## Vitis vinifera NADP-dependent oxidoreductase domain-containing protein (VIT_03s0038g00800) [D7U5G1]

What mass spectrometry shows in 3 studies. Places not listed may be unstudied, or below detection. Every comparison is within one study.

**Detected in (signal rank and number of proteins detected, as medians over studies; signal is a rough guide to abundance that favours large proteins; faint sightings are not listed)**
- berry skin (Vitis vinifera with Vitis berlandieri with Vitis riparia): rank 500 of 1000 (1 study)
- berry skin: rank 530 of 1000 (1 study)
- berry mesocarp: rank 660 of 1400 (1 study)
- leaf (Vitis vinifera with Grapevine red blotch virus): rank 1000 of 3000 (1 study)
- leaf: rank 1100 of 2900 (1 study)
- leaf petiole (Vitis vinifera with Grapevine red blotch virus): rank 1500 of 4000 (1 study)
- young leaf: rank 1200 of 2400 (1 study)
- young leaf (Vitis vinifera with Grapevine red blotch virus): rank 1300 of 2400 (1 study)
- leaf petiole: rank 1900 of 3900 (1 study)